Plastin 1 (PLS1) in Canis lupus

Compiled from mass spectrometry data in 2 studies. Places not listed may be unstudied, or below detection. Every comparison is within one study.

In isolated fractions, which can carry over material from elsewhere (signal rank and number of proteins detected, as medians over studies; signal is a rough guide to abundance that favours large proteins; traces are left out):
  ileum, mucus; rank 30 of 3100 (1 study)
  jejunum, mucus; rank 41 of 3500 (1 study)
  duodenum, mucus; rank 75 of 3300 (1 study)
  proximal colon, mucus; rank 95 of 3200 (1 study)
  cecum, mucus; rank 94 of 2700 (1 study)
  distal colon, mucus; rank 130 of 3600 (1 study)

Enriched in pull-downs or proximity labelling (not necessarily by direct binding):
  streptavidin pull-downs of APEX2 proximity-labelled proteins from MDCK-II cells; Pals1-APEX2-EGFP with H2O2 (0 min) vs no-peroxide control: 6.3x (n=3)
  streptavidin pull-downs of APEX2 proximity-labelled proteins from MDCK-II cells; Pals1-APEX2-EGFP (0 min) vs NES-APEX2 control: 2.5x (n=4)